## Caenorhabditis elegans CELE_ZC434.7 – Cytochrome c oxidase assembly factor 6 homolog [A5JYU1]

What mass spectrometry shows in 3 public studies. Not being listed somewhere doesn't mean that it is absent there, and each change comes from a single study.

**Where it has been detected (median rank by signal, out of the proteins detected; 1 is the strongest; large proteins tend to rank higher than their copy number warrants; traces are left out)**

- whole body (Caenorhabditis elegans with Salmonella enterica) [rank 210 of 320 (1 study)]
- whole body [rank 1800 of 2700 (2 studies, 150 to 3400)]
- young adult [rank 3700 of 5400 (1 study)]